**Cricetulus griseus Ssrp1 (FACT complex subunit SSRP1) [G3HRJ1]**

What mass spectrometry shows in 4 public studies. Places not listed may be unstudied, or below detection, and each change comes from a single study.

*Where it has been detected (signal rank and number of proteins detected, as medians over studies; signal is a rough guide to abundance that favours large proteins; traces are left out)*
- CHO-K1 cells | rank 450 of 4400 (3 studies, 390 to 740)
- CHO-K1GS cells | rank 500 of 4700 (1 study)

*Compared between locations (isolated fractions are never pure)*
- small extracellular vesicles vs soluble host cell protein, late death phase [Cricetulus griseus CHO-K1 cells]: quantified only in HCP late death (n=2)